Title: Ribosomal protein L19 (NCU05804) in Neurospora crassa [Q7S5N9]

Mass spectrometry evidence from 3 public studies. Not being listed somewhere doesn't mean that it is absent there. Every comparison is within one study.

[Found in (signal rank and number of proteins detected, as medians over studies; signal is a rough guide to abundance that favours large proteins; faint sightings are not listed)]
- cultured cells	rank 100 of 3200 (2 studies)
- mycelium	rank 170 of 3600 (1 study)
- conidia	rank 430 of 3600 (1 study)